## Tubulin epsilon chain (Tube1) in Mus musculus [Q9D6T1]

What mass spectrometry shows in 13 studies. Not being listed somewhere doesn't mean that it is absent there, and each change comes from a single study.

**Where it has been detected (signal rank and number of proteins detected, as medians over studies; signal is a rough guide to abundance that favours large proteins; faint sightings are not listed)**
Th2 cells: #3600 of 7200 (2 studies, 3100 to 4100)
CD4+ T cells: #3800 of 6100 (1 study)
cytotoxic T cells: #4000 of 6800 (2 studies)
γδT17 cells: #4000 of 6100 (1 study)
mini-oocytes: #4000 of 6000 (1 study)
T cells: #4600 of 7400 (1 study)
embryonic stem cells: #4700 of 7200 (1 study)

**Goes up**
CD3/CD28 stimulation for 48 h vs not stimulated, Foxk1 knockout — CD8+ T cells from wild-type mice — quantified only in KO 48 h (n=4)
72 h of epiblast-like cell induction vs untreated — mouse embryonic stem cells (E14TG2a) differentiated towards epiblast-like cells — 1.6-fold (n=4)
96 h vs 0 h — mouse embryonic stem cell-derived gastruloids — quantified only in 96 h (n=3)
120 h vs 0 h — mouse embryonic stem cell-derived gastruloids — quantified only in 120 h (n=3)

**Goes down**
zygotene vs leptotene spermatocytes — sorted male germ cells from mouse testis — 1.9-fold (n=3)